**Sus scrofa XP_020928969.1, palladin isoform X2**

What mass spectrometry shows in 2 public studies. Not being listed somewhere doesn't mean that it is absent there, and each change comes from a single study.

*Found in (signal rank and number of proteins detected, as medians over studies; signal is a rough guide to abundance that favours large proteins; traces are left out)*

muscle satellite cells	no. 680 of 2700 (1 study)
skeletal muscle	no. 1400 of 2100 (1 study)

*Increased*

satellite cells isolated from skeletal muscle of 3-day-old pigs and expanded in culture; differentiated vs proliferating, DMD: 2.8× (n=4)